# uqcrb, Cytochrome b-c1 complex subunit 7 in Danio rerio

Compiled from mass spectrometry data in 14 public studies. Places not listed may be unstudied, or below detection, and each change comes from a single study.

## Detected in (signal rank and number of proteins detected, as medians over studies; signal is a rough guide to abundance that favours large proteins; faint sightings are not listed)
  atrium: #140 of 5300 (1 study)
  ventricle: #140 of 5000 (1 study)
  heart atrium: #75 of 830 (1 study)
  liver: #260 of 5200 (1 study)
  heart: #140 of 1200 (1 study)
  endothelial cells: #200 of 2000 (1 study)
  larval trunk: #350 of 5700 (1 study)
  larva: #170 of 1300 (1 study)
  PAC2 cells: #420 of 6400 (1 study)
  tectum and habenula: #180 of 720 (1 study)
  embryo: #450 of 3800 (1 study)
  telencephalon: #180 of 420 (2 studies, 77 to 270)
  medulla oblongata: #220 of 580 (1 study)
  heart ventricle: #200 of 440 (1 study)
  eye: #570 of 2700 (1 study)
  sperm: #820 of 4700 (1 study)

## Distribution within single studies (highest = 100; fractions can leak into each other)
  fractions of heart ventricle: whole 100

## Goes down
  bbs1 knockout vs wild type, in whole eyes of adult zebrafish: 1.6-fold (n=4)